Title: Homo sapiens Kappa-casein (CSN3) [P07498]

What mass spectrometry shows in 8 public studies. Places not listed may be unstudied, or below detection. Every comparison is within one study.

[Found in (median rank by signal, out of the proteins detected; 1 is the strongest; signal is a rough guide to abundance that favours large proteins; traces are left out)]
  breast milk: no. 8 of 270 (2 studies, 5 to 12)
  Calu-3 cells (Homo sapiens with Severe acute respiratory syndrome coronavirus 2): no. 4200 of 7500 (2 studies, 3900 to 4600)
  breast tumor: no. 4500 of 6700 (1 study)

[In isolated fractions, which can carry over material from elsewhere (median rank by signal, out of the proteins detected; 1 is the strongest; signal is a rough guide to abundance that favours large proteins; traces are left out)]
  milk, extracellular vesicles: no. 3 of 140 (1 study)
  breast milk, milk serum: no. 32 of 200 (1 study)

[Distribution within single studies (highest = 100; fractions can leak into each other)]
  HCC1187 cells 100, BT-549 cells 8, HCC1937 cells 7, HCC1569 cells 5, down to SK-BR-3 cells 3